Title: Partners of A341V versus wild-type GFP-WDR34 in human RPE1 cells

WDR34 (DYNC2I2) is an intermediate chain of dynein-2, the motor that returns intraflagellar transport trains from the ciliary tip, and its mutations cause skeletal ciliopathies. Human RPE1 cells lacking WDR34 were made to stably express GFP-tagged WDR34 carrying the disease-associated A341V substitution or the wild-type protein. Proteins were crosslinked with DSP and captured on anti-GFP beads.

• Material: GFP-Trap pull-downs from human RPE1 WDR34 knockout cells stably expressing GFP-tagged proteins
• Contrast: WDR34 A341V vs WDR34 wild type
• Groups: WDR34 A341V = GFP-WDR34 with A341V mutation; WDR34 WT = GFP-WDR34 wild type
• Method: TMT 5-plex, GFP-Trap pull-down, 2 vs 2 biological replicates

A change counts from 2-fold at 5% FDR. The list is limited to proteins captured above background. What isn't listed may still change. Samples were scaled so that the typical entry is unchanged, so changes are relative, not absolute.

Of 1747 proteins compared, none was higher and 4 lower in “WDR34 A341V” than in “WDR34 WT”.

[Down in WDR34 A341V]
{"Gene": "DYNLRB1", "Accession": "B1AKR6", "Fold change": "6.5×", "Consistent replicates": "2/2"}
{"Gene": "DYNLL2", "Accession": "Q96FJ2", "Fold change": "5.1×", "Consistent replicates": "2/2"}
{"Gene": "DNCL1", "Accession": "Q6FGH9", "Fold change": "2.4×", "Consistent replicates": "2/2"}
{"Gene": "DYNC2I2", "Accession": "Q96EX3", "Fold change": "2.1×", "Consistent replicates": "2/2"}

Light chains DYNLRB1, DYNLL2 and DYNLL1 are recovered less with the A341V mutant. The bait WDR34 itself is also somewhat lower, by about two-fold. The drop in DYNLRB1 and DYNLL2 is larger than that, so a reduced light-chain association seems likely beyond simple bait amount.